# DHRS4L1, Putative dehydrogenase/reductase SDR family member 4-like 1, Homo sapiens

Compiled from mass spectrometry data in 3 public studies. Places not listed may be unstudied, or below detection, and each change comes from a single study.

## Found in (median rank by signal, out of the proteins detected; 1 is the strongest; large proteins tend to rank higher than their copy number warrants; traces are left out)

• monocyte-derived mature dendritic cells (Homo sapiens with Human alphaherpesvirus 1)	#2000 of 3900 (1 study)
• mature monocyte-derived dendritic cells (Homo sapiens with human herpesvirus 2)	#2000 of 3800 (1 study)
• mature monocyte-derived dendritic cells (Homo sapiens with human herpesvirus 1)	#2100 of 3800 (1 study)
• aortic smooth muscle cells	#2500 of 5300 (1 study)
• monocyte-derived mature dendritic cells	#2200 of 3900 (1 study)
• monocyte-derived mature dendritic cells (Homo sapiens with Human alphaherpesvirus 2)	#2200 of 3900 (1 study)
• mature monocyte-derived dendritic cells	#2300 of 3800 (1 study)

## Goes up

• PMA-differentiated human THP-1 macrophages; MVA infection (12 h) vs mock-infected (12 h): 1.3-fold (n=2)